**Protein content of rat hippocampal synaptosomes four weeks after empty viral vector injection (1 to 200 of 1807)**

These are isolated nerve terminals (synaptosomes), purified by subcellular fractionation from the hippocampus of rats four weeks after they received an empty viral vector. The animals are the controls for a Parkinson's disease model in which a viral vector drives expression of human alpha-synuclein carrying the A53T mutation. Synaptosomes keep the presynaptic vesicle machinery and mitochondria of the terminal.

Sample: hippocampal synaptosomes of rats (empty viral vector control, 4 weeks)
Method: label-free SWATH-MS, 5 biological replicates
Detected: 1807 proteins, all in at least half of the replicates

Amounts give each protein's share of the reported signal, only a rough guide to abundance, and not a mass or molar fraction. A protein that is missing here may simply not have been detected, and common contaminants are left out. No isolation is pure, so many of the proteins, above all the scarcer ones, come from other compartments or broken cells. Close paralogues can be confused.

| Rank | Gene name | Accession | Description | Amount (%) | Usual location |
| --- | --- | --- | --- | --- | --- |
| 1 | Atp5f1b | G3V6D3 | ATP synthase subunit beta | 4.3 |  |
| 2 | Atp5f1a | P15999 | ATP synthase F(1) complex subunit alpha, mitochondrial | 2.9 | mitochondrion and cell membrane |
| 3 | Got2 | P00507 | Aspartate aminotransferase, mitochondrial | 1.8 | mitochondrion and cell membrane |
| 4 | Mdh2 | P04636 | Malate dehydrogenase, mitochondrial | 1.8 | mitochondrion |
| 5 | Camk2a | P11275 | Calcium/calmodulin-dependent protein kinase type II subunit alpha | 1.5 | synapse and postsynaptic density |
| 6 | Aco2 | Q9ER34 | Aconitate hydratase, mitochondrial | 1.3 | mitochondrion |
| 7 | Nsf | F1LQ81 | Vesicle-fusing ATPase | 1.2 |  |
| 8 | Vdac1 | Q9Z2L0 | Non-selective voltage-gated ion channel VDAC1 | 1.1 | mitochondrion and cell membrane |
| 9 | Atp1a3 | P06687 | Sodium/potassium-transporting ATPase subunit alpha-3 | 1.1 | cell membrane |
| 10 | Stxbp1 | P61765 | Syntaxin-binding protein 1 | 0.88 | cytoplasm and cytosol |
| 11 | Gnao1 | P59215 | Guanine nucleotide-binding protein G(o) subunit alpha | 0.85 | cell membrane and membrane |
| 12 | Ckmt1 | Q5BJT9 | Creatine kinase U-type, mitochondrial | 0.74 |  |
| 13 | Atp5po | Q06647 | ATP synthase peripheral stalk subunit OSCP, mitochondrial | 0.73 | mitochondrion |
| 14 | Hspa8 | P63018 | Heat shock cognate 71 kDa protein | 0.64 | cytoplasm and melanosome |
| 15 | Syt1 | P21707 | Synaptotagmin-1 | 0.64 | cytoplasmic vesicle and secretory vesicle membrane |
| 16 | Hspd1 | P63039 | 60 kDa heat shock protein, mitochondrial | 0.63 | mitochondrion |
| 17 | Slc25a5 | Q09073 | ADP/ATP translocase 2 | 0.61 | mitochondrion and membrane |
| 18 | Ndufs1 | Q66HF1 | NADH-ubiquinone oxidoreductase 75 kDa subunit, mitochondrial | 0.6 | mitochondrion |
| 19 | Syn1 | P09951 | Synapsin-1 | 0.59 | synapse and Golgi |
| 20 | Dnm1 | P21575 | Dynamin-1 | 0.59 | cytoplasmic vesicle and clathrin-coated vesicle |
| 21 | Cltc | F1M779 | Clathrin heavy chain | 0.59 |  |
| 22 | Mbp | P02688 | Myelin basic protein | 0.58 | myelin membrane |
| 23 | Dpysl2 | P47942 | Dihydropyrimidinase-related protein 2 | 0.57 | cytoplasm and cytosol |
| 24 | Ckb | P07335 | Creatine kinase B-type | 0.56 | cytoplasm and cytosol |
| 25 | Syn2 | G3V733 | Synapsin II | 0.54 |  |
| 26 | Atp6v0a1 | Q2I6B5 | V-type proton ATPase subunit a | 0.51 |  |
| 27 | Atp1b1 | P07340 | Sodium/potassium-transporting ATPase subunit beta-1 | 0.5 | cell membrane and apical cell membrane |
| 28 | Cs | G3V936 | Citrate synthase | 0.5 |  |
| 29 | Calm3 | P0DP31 | Calmodulin-3 | 0.5 | cytoplasm and cytoskeleton |
| 30 | Glud1 | P10860 | Glutamate dehydrogenase 1, mitochondrial | 0.5 | mitochondrion and endoplasmic reticulum |
| 31 | Atp1a2 | P06686 | Sodium/potassium-transporting ATPase subunit alpha-2 | 0.48 | membrane and cell membrane |
| 32 | Pdhb | A0A0G2KAM3 | Pyruvate dehydrogenase E1 component subunit beta | 0.47 |  |
| 33 | Atp6v1b2 | P62815 | V-type proton ATPase subunit B, brain isoform | 0.47 | apical cell membrane and melanosome |
| 34 | Atp1a1 | P06685 | Sodium/potassium-transporting ATPase subunit alpha-1 | 0.44 | cell membrane and basolateral cell membrane |
| 35 | Phb1 | P67779 | Prohibitin 1 | 0.44 | mitochondrion and nucleus |
| 36 | Ldha | P04642 | L-lactate dehydrogenase A chain | 0.44 | cytoplasm |
| 37 | Slc25a12 | F1LX07 | Electrogenic aspartate/glutamate antiporter SLC25A12, mitochondrial | 0.43 | mitochondrion |
| 38 | Uqcrc2 | P32551 | Cytochrome b-c1 complex subunit 2, mitochondrial | 0.42 | mitochondrion |
| 39 | G3V741 | G3V741 |  | 0.41 |  |
| 40 | Uqcrc1 | Q68FY0 | Cytochrome b-c1 complex subunit 1, mitochondrial | 0.41 | mitochondrion |
| 41 | Aldoa | P05065 | Fructose-bisphosphate aldolase A | 0.41 | cytoplasm and myofibril |
| 42 | Cox4i1 | P10888 | Cytochrome c oxidase subunit 4 isoform 1, mitochondrial | 0.39 | mitochondrion |
| 43 | Glul | P09606 | Glutamine synthetase | 0.39 | cytoplasm and cytosol |
| 44 | Phb2 | Q5XIH7 | Prohibitin-2 | 0.38 | mitochondrion and cytoplasm |
| 45 | Idh3a | F1LNF7 | Isocitrate dehydrogenase [NAD] subunit, mitochondrial | 0.38 |  |
| 46 | Cnp | P13233 | 2',3'-cyclic-nucleotide 3'-phosphodiesterase | 0.38 | membrane and melanosome |
| 47 | Slc25a4 | Q6P9Y4 | ADP/ATP translocase | 0.38 |  |
| 48 | Pkm | P11980 | Pyruvate kinase PKM | 0.37 | cytoplasm and nucleus |
| 49 | Atp5pb | P19511 | ATP synthase peripheral stalk subunit b, mitochondrial | 0.37 | mitochondrion |
| 50 | Cntn1 | Q63198 | Contactin-1 | 0.37 | cell membrane |
| 51 | Gpm6a | Q812E9 | Neuronal membrane glycoprotein M6-a | 0.36 | cell membrane and cell projection |
| 52 | Atp6v1a | D4A133 | V-type proton ATPase catalytic subunit A | 0.35 |  |
| 53 | Sucla2 | F1LM47 | Succinate--CoA ligase [ADP-forming] subunit beta, mitochondrial | 0.34 |  |
| 54 | Hspe1 | P26772 | 10 kDa heat shock protein, mitochondrial | 0.34 | mitochondrion |
| 55 | Ndufa9 | Q5BK63 | NADH dehydrogenase [ubiquinone] 1 alpha subcomplex subunit 9, mitochondrial | 0.34 | mitochondrion |
| 56 | Slc25a11 | G3V6H5 | Mitochondrial 2-oxoglutarate/malate carrier protein | 0.34 |  |
| 57 | Vdac3 | A0A0G2JSR0 | Non-selective voltage-gated ion channel VDAC3 | 0.33 |  |
| 58 | Dlat | P08461 | Dihydrolipoyllysine-residue acetyltransferase component of pyruvate dehydrogenase complex, mitochondrial | 0.32 | mitochondrion |
| 59 | Atp5pd | P31399 | ATP synthase peripheral stalk subunit d, mitochondrial | 0.31 | mitochondrion |
| 60 | Ndufs2 | Q641Y2 | NADH dehydrogenase [ubiquinone] iron-sulfur protein 2, mitochondrial | 0.31 | mitochondrion |
| 61 | Atp6v1e1 | G3V7L8 | ATPase H+ transporting V1 subunit E1 | 0.31 |  |
| 62 | Tpi1 | P48500 | Triosephosphate isomerase | 0.3 | cytoplasm |
| 63 | Slc1a3 | G3V846 | Amino acid transporter | 0.3 |  |
| 64 | Thy1 | P01830 | Thy-1 membrane glycoprotein | 0.3 | cell membrane |
| 65 | Atp6v0d1 | Q5M7T6 | V-type proton ATPase subunit | 0.3 |  |
| 66 | Ap2a2 | P18484 | AP-2 complex subunit alpha-2 | 0.3 | cell membrane and membrane |
| 67 | Tubb3 | Q4QRB4 | Tubulin beta-3 chain | 0.29 | cytoplasm and cytoskeleton |
| 68 | Immt | A0A0G2JVH4 | MICOS complex subunit MIC60 | 0.29 |  |
| 69 | Mdh1 | O88989 | Malate dehydrogenase, cytoplasmic | 0.29 | cytoplasm and cytosol |
| 70 | Eno1 | M0R5J4 | phosphopyruvate hydratase | 0.29 |  |
| 71 | Abhd16a | Q6MG55 | Phosphatidylserine lipase ABHD16A | 0.29 | membrane |
| 72 | Hk1 | P05708 | Hexokinase-1 | 0.28 | mitochondrion and cytoplasm |
| 73 | Atp5f1c | Q6PCU0 | ATP synthase subunit gamma | 0.28 |  |
| 74 | Hspa5 | P06761 | Endoplasmic reticulum chaperone BiP | 0.27 | endoplasmic reticulum and melanosome |
| 75 | Pgk1 | P16617 | Phosphoglycerate kinase 1 | 0.27 | cytoplasm and cytosol |
| 76 | Sdha | Q920L2 | Succinate dehydrogenase [ubiquinone] flavoprotein subunit, mitochondrial | 0.27 | mitochondrion |
| 77 | Plp1 | P60203 | Myelin proteolipid protein | 0.26 | cell membrane and myelin membrane |
| 78 | Tufm | P85834 | Elongation factor Tu, mitochondrial | 0.26 | mitochondrion |
| 79 | D4A5G8 | D4A5G8 |  | 0.26 |  |
| 80 | Hspa9 | P48721 | Stress-70 protein, mitochondrial | 0.26 | mitochondrion and nucleus |
| 81 | Stx1b | P61265 | Syntaxin-1B | 0.25 | membrane |
| 82 | Homer3 | Q9Z2X5 | Homer protein homolog 3 | 0.25 | cytoplasm and postsynaptic density |
| 83 | Ndufv1 | Q5XIH3 | NADH dehydrogenase [ubiquinone] flavoprotein 1, mitochondrial | 0.25 |  |
| 84 | Got1 | P13221 | Aspartate aminotransferase, cytoplasmic | 0.25 | cytoplasm |
| 85 | Gnb1 | P54311 | Guanine nucleotide-binding protein G(I)/G(S)/G(T) subunit beta-1 | 0.24 |  |
| 86 | Ap2b1 | P62944 | AP-2 complex subunit beta | 0.24 | cell membrane and membrane |
| 87 | Ndufs3 | D3ZG43 | NADH dehydrogenase [ubiquinone] iron-sulfur protein 3, mitochondrial | 0.24 |  |
| 88 | Anxa6 | Q6IMZ3 | Annexin | 0.24 |  |
| 89 | Acat1 | P17764 | Acetyl-CoA acetyltransferase, mitochondrial | 0.24 | mitochondrion |
| 90 | Ppp3ca | P63329 | Protein phosphatase 3 catalytic subunit alpha | 0.23 | cytoplasm and cell membrane |
| 91 | Pfkm | Q52KS1 | ATP-dependent 6-phosphofructokinase | 0.22 |  |
| 92 | Ywhae | P62260 | 14-3-3 protein epsilon | 0.22 | nucleus and cytoplasm |
| 93 | Letm1 | Q5XIN6 | Mitochondrial proton/calcium exchanger protein | 0.22 | mitochondrion |
| 94 | Atp5f1d | G3V7Y3 | ATP synthase F(1) complex subunit delta, mitochondrial | 0.22 |  |
| 95 | Slc1a2 | P31596 | Excitatory amino acid transporter 2 | 0.21 | cell membrane |
| 96 | Tubb5 | P69897 | Tubulin beta-5 chain | 0.21 | cytoplasm and cytoskeleton |
| 97 | Maoa | G3V9Z3 | Amine oxidase | 0.21 |  |
| 98 | Aldoc | A0A0G2K3Q6 | Fructose-bisphosphate aldolase | 0.21 |  |
| 99 | Atp6v1c1 | Q5FVI6 | V-type proton ATPase subunit C 1 | 0.21 | cytoplasmic vesicle and secretory vesicle |
| 100 | Dld | Q6P6R2 | Dihydrolipoyl dehydrogenase, mitochondrial | 0.21 | mitochondrion and nucleus |
| 101 | Ywhag | P61983 | 14-3-3 protein gamma | 0.21 | cytoplasm and cytosol |
| 102 | Opa1 | Q2TA68 | Dynamin-like GTPase OPA1, mitochondrial | 0.21 | mitochondrion |
| 103 | Ap2a1 | D3ZUY8 | AP-2 complex subunit alpha | 0.2 |  |
| 104 | Ndufa10 | Q561S0 | NADH dehydrogenase [ubiquinone] 1 alpha subcomplex subunit 10, mitochondrial | 0.2 | mitochondrion |
| 105 | A0A0H2UHM5 | A0A0H2UHM5 |  | 0.2 |  |
| 106 | Vdac2 | P81155 | Non-selective voltage-gated ion channel VDAC2 | 0.2 | mitochondrion and membrane |
| 107 | Prdx5 | A0A0G2JSS8 | Peroxiredoxin-5 | 0.2 |  |
| 108 | Mt-co2 | P00406 | Cytochrome c oxidase subunit 2 | 0.19 | mitochondrion |
| 109 | Abat | P50554 | 4-aminobutyrate aminotransferase, mitochondrial | 0.19 | mitochondrion |
| 110 | Pacsin1 | Q9Z0W5 | Protein kinase C and casein kinase substrate in neurons protein 1 | 0.19 | cytoplasm and cell projection |
| 111 | Vps35 | G3V8A5 | Vacuolar protein sorting-associated protein 35 | 0.19 |  |
| 112 | Snap25 | P60881 | Synaptosomal-associated protein 25 | 0.18 | cytoplasm and perinuclear region |
| 113 | Gpi | Q6P6V0 | Glucose-6-phosphate isomerase | 0.18 | cytoplasm and secreted |
| 114 | Gpd2 | P35571 | Glycerol-3-phosphate dehydrogenase, mitochondrial | 0.18 | mitochondrion |
| 115 | Pygb | G3V6Y6 | Alpha-1,4 glucan phosphorylase | 0.18 |  |
| 116 | A0A096MJE6 | A0A096MJE6 |  | 0.18 |  |
| 117 | Auh | F1LU71 | Methylglutaconyl-CoA hydratase, mitochondrial | 0.17 | mitochondrion |
| 118 | Ywhah | P68511 | 14-3-3 protein eta | 0.17 | cytoplasm |
| 119 | A0A0G2K3P9 | A0A0G2K3P9 |  | 0.17 |  |
| 120 | Napb | F8WFM2 | NSF attachment protein beta | 0.17 |  |
| 121 | Ogdh | Q5XI78 | 2-oxoglutarate dehydrogenase complex component E1 | 0.17 | mitochondrion and nucleus |
| 122 | Eno2 | P07323 | Gamma-enolase | 0.17 | cytoplasm and cell membrane |
| 123 | Eef1a1l1 | M0R757 | Elongation factor 1-alpha | 0.17 |  |
| 124 | Ldhb | P42123 | L-lactate dehydrogenase B chain | 0.17 | cytoplasm and mitochondrion |
| 125 | Ywhaz | P63102 | 14-3-3 protein zeta/delta | 0.17 | cytoplasm and melanosome |
| 126 | Cfl1 | P45592 | Cofilin-1 | 0.16 | nucleus and cytoplasm |
| 127 | Dlg4 | P31016 | Disks large homolog 4 | 0.16 | cell membrane and postsynaptic density |
| 128 | Nt5dc3 | D3ZAI6 | 5'-nucleotidase domain containing 3 | 0.16 |  |
| 129 | Cycsl2 | D4A5L9 | Cytochrome c, somatic like 2 | 0.16 |  |
| 130 | Gfap | P47819 | Glial fibrillary acidic protein | 0.16 | cytoplasm |
| 131 | Hsp90ab1 | P34058 | Heat shock protein HSP 90-beta | 0.16 | cytoplasm and melanosome |
| 132 | Ttyh1 | P0C5X8 | Protein tweety homolog 1 | 0.16 | cell membrane |
| 133 | Prkcg | P63319 | Protein kinase C gamma type | 0.16 | cytoplasm and perinuclear region |
| 134 | Gda | Q9JKB7 | Guanine deaminase | 0.16 |  |
| 135 | Ncdn | O35095 | Neurochondrin | 0.16 | cytoplasm and cytosol |
| 136 | Sdhb | P21913 | Succinate dehydrogenase [ubiquinone] iron-sulfur subunit, mitochondrial | 0.16 | mitochondrion |
| 137 | Mtch2 | A0A0G2K459 | Mitochondrial carrier 2 | 0.16 |  |
| 138 | Syngap1 | Q9QUH6 | Ras/Rap GTPase-activating protein SynGAP | 0.16 | membrane and synapse |
| 139 | Gdi1 | P50398 | Rab GDP dissociation inhibitor alpha | 0.15 | cytoplasm and Golgi |
| 140 | B4F7C2 | B4F7C2 |  | 0.15 |  |
| 141 | Septin7 | F1LMC7 | Septin | 0.15 |  |
| 142 | Slc3a2 | A0A0H2UHQ0 | Amino acid transporter heavy chain SLC3A2 | 0.15 |  |
| 143 | Cct4 | Q7TPB1 | T-complex protein 1 subunit delta | 0.15 | cytoplasm and melanosome |
| 144 | Synj1 | D4ABN3 | Synaptojanin-1 | 0.15 |  |
| 145 | Pc | A0A0G2JTL5 | Pyruvate carboxylase, mitochondrial | 0.15 |  |
| 146 | Atp2a2 | P11507 | Sarcoplasmic/endoplasmic reticulum calcium ATPase 2 | 0.15 | endoplasmic reticulum and sarcoplasmic reticulum membrane |
| 147 | Nefl | P19527 | Neurofilament light polypeptide | 0.15 | cell projection and axon |
| 148 | Hsp90b1 | A0A0A0MY09 | Heat shock protein 90 beta family member 1 | 0.15 |  |
| 149 | Atp2b1 | P11505 | Plasma membrane calcium-transporting ATPase 1 | 0.14 | cell membrane and basolateral cell membrane |
| 150 | B2RZ72 | B2RZ72 |  | 0.14 |  |
| 151 | Aldh5a1 | G3V945 | Succinate-semialdehyde dehydrogenase | 0.14 |  |
| 152 | Ndufb10 | D4A0T0 | NADH dehydrogenase [ubiquinone] 1 beta subcomplex subunit 10 | 0.14 |  |
| 153 | Cadm2 | Q1WIM2 | Cell adhesion molecule 2 | 0.14 | cell membrane and synapse |
| 154 | Syt5 | P47861 | Synaptotagmin-5 | 0.14 | cytoplasmic vesicle and secretory vesicle |
| 155 | Idh3B | Q68FX0 | Isocitrate dehydrogenase [NAD] subunit beta, mitochondrial | 0.14 | mitochondrion |
| 156 | Rab7a | P09527 | Ras-related protein Rab-7a | 0.14 | cytoplasmic vesicle and phagosome membrane |
| 157 | Cct8 | D4ACB8 | T-complex protein 1 subunit theta | 0.14 |  |
| 158 | Dlst | G3V6P2 | Dihydrolipoyllysine-residue succinyltransferase component of 2-oxoglutarate dehydrogenase complex, mitochondrial | 0.13 |  |
| 159 | Hadha | Q64428 | Trifunctional enzyme subunit alpha, mitochondrial | 0.13 | mitochondrion |
| 160 | Nfasc | P97685 | Neurofascin | 0.13 | cell membrane |
| 161 | Sod2 | P07895 | Superoxide dismutase [Mn], mitochondrial | 0.13 | mitochondrion |
| 162 | Ap2m1 | A0A140TAH5 | AP-2 complex subunit mu | 0.13 |  |
| 163 | Cct3 | Q6P502 | T-complex protein 1 subunit gamma | 0.13 | cytoplasm |
| 164 | Hadhb | Q60587 | Trifunctional enzyme subunit beta, mitochondrial | 0.13 | mitochondrion and endoplasmic reticulum |
| 165 | Canx | P35565 | Calnexin | 0.13 | endoplasmic reticulum and mitochondrion |
| 166 | Ppia | P10111 | Peptidyl-prolyl cis-trans isomerase A | 0.13 | cytoplasm and secreted |
| 167 | Cox5b | P12075 | Cytochrome c oxidase subunit 5B, mitochondrial | 0.13 | mitochondrion |
| 168 | Sfxn3 | Q9JHY2 | Sideroflexin-3 | 0.13 | mitochondrion |
| 169 | Crmp1 | Q62950 | Dihydropyrimidinase-related protein 1 | 0.13 | cytoplasm and cytoskeleton |
| 170 | Suclg1 | A0A0H2UHE1 | Succinate--CoA ligase [ADP/GDP-forming] subunit alpha, mitochondrial | 0.12 |  |
| 171 | B2RZD6 | B2RZD6 |  | 0.12 |  |
| 172 | D3ZD09 | D3ZD09 |  | 0.12 |  |
| 173 | Atp6v1h | A0A0G2K9J2 | V-type proton ATPase subunit H | 0.12 |  |
| 174 | Tomm70 | Q75Q39 | Mitochondrial import receptor subunit TOM70 | 0.12 | mitochondrion |
| 175 | Ywhaq | P68255 | 14-3-3 protein theta | 0.12 | cytoplasm |
| 176 | Srcin1 | Q9QXY2 | SRC kinase signaling inhibitor 1 | 0.12 | cytoplasm and cytoskeleton |
| 177 | Idh3g | Q5XIJ3 | Isocitrate dehydrogenase [NAD] subunit, mitochondrial | 0.12 |  |
| 178 | Camk2b | F1LUE2 | calcium/calmodulin-dependent protein kinase | 0.12 |  |
| 179 | Vsnl1 | P62762 | Visinin-like protein 1 | 0.12 |  |
| 180 | Gnaz | P19627 | Guanine nucleotide-binding protein G(z) subunit alpha | 0.12 | membrane |
| 181 | Ndufa13 | D3ZE15 | NADH dehydrogenase [ubiquinone] 1 alpha subcomplex subunit 13 | 0.12 |  |
| 182 | Tcp1 | P28480 | T-complex protein 1 subunit alpha | 0.12 | cytoplasm and cytosol |
| 183 | Ndufs4 | Q5XIF3 | NADH dehydrogenase [ubiquinone] iron-sulfur protein 4, mitochondrial | 0.12 | mitochondrion |
| 184 | Amph | O08838 | Amphiphysin | 0.12 | cytoplasmic vesicle and secretory vesicle |
| 185 | Rab14 | B0BMW0 | Ras-related protein Rab-14 | 0.12 |  |
| 186 | Sptbn1 | G3V6S0 | Spectrin beta chain | 0.12 |  |
| 187 | Napa | P54921 | Alpha-soluble NSF attachment protein | 0.11 | cell membrane |
| 188 | Uqcrfs1 | P20788 | Cytochrome b-c1 complex subunit Rieske, mitochondrial | 0.11 | mitochondrion |
| 189 | Fh | P14408 | Fumarate hydratase, mitochondrial | 0.11 | mitochondrion and cytoplasm |
| 190 | Map6 | Q63560 | Microtubule-associated protein 6 | 0.11 | cytoplasm and cytoskeleton |
| 191 | Ndufb5 | D4A565 | NADH dehydrogenase [ubiquinone] 1 beta subcomplex subunit 5, mitochondrial | 0.11 |  |
| 192 | Vcp | P46462 | Transitional endoplasmic reticulum ATPase | 0.11 | cytoplasm and cytosol |
| 193 | Rtn1 | Q64548 | Reticulon-1 | 0.11 | endoplasmic reticulum and Golgi |
| 194 | Baiap2 | Q6GMN2 | BAR/IMD domain-containing adapter protein 2 | 0.11 | cytoplasm and membrane |
| 195 | Gria2 | P19491 | Glutamate receptor 2 | 0.11 | cell membrane and postsynaptic cell membrane |
| 196 | Napg | A0A0G2K350 | Gamma-soluble NSF attachment protein | 0.11 |  |
| 197 | Fahd2a | B2RYW9 | Oxaloacetate tautomerase Fahd2a, mitochondrial | 0.11 | mitochondrion |
| 198 | Hspa12a | D3ZC55 | Heat shock 70 kDa protein 12A | 0.11 |  |
| 199 | Ncan | G3V8R2 | Neurocan core protein | 0.11 |  |
| 200 | Anxa11 | Q5XI77 | Annexin | 0.11 |  |

Mitochondrial proteins lead the list, including ATP synthase, aspartate aminotransferase, mitochondrial creatine kinase and VDAC1. Next to them are presynaptic proteins such as NSF, Munc18-1, synaptotagmin-1, synapsins and dynamin-1. Myelin basic protein, CNPase and glutamine synthetase point to some myelin and astrocyte material in the preparation.